# Mitogen-activated protein kinase FUS3 (FUS3) in Saccharomyces cerevisiae

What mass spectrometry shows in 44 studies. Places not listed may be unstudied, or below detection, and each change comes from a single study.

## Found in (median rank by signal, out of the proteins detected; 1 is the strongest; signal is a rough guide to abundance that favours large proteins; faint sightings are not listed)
cultured cells: rank 1800 of 3800 (38 studies, middle half 1400 to 2100)

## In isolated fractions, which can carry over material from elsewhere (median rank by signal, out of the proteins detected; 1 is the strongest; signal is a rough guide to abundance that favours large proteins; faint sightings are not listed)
cultured cells, 78,000 g pellet: rank 660 of 2800 (1 study)
cultured cells, chromatin: rank 860 of 4300 (2 studies, 540 to 1200)
cultured cells, 24,000 g pellet: rank 820 of 3400 (1 study)
cultured cells, 12,000 g pellet: rank 890 of 3600 (1 study)
cultured cells, 6,000 g pellet: rank 1000 of 4000 (1 study)
cultured cells, 1,000 g pellet: rank 1200 of 3900 (1 study)

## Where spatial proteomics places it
nucleus: yeast cells

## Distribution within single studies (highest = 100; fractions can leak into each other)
fractions of cultured cells: carbonate-washed membranes 100, crude membranes 65, whole 54, ER membranes, Rtn1 immunoisolation 27
fractions of cultured cells: 1,000 g pellet 100, 6,000 g pellet 95, 78,000 g pellet 93, 3,000 g pellet 92, down to cytosol 31

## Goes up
glucose-limited chemostat cultures of Saccharomyces cerevisiae CEN.PK113-7D | two-compartment scale-down system with glucose gradients vs single well-mixed chemostat | 3× (n=18)
Saccharomyces cerevisiae cells | Hsf1 depletion with Msn2/Msn4 deletion vs wild type, at 37 °C for 60 min | 2.2× (n=3)
Saccharomyces cerevisiae BY4741 yeast cells | spe1 deletion vs wild type, both under 6 h nitrogen starvation | 2× (n=4)
whole-cell homogenate of Saccharomyces cerevisiae (strain SSY122) cells grown in SCD medium | 8 mM DTT (2 h) vs untreated | 1.6× (n=3)
whole-cell lysates of W303 yeast expressing V5-Pdr3 | PSD1 overexpression import stress vs no stress | 1.8× (n=3)

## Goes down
Saccharomyces cerevisiae cells | 42 °C for 60 min vs 25 °C, wild type | quantified only in WT soluble 25C (n=3)
Saccharomyces cerevisiae cells | 42 °C for 60 min vs 25 °C, Hsf1-depleted Msn2/4-deleted cells | quantified only in Mutant soluble 25C (n=3)
clarified lysate of Saccharomyces cerevisiae BY4742 cells from log-phase culture | desiccated and rehydrated soluble fraction vs total lysate | 1.8× (n=3)

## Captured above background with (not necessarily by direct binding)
TAP-tag purifications from Saccharomyces cerevisiae cells vs total protein extract of Saccharomyces cerevisiae cells | Dhh1-TAP pull-down vs total extract | quantified only in Dhh1 pull-down (n=3)
pull-downs with peptide-coupled SulfoLink beads from cytosolic fractions of Saccharomyces cerevisiae grown on glycerol medium | Tom6 wild-type trap-peptide pull-down vs cysteine-blocked control beads | quantified only in Tom6 wt peptide (n=3)
pull-downs with peptide-coupled SulfoLink beads from cytosolic fractions of Saccharomyces cerevisiae grown on glycerol medium | Tom6 Pfa trap-peptide pull-down vs cysteine-blocked control beads | quantified only in Tom6 Pfa peptide (n=3)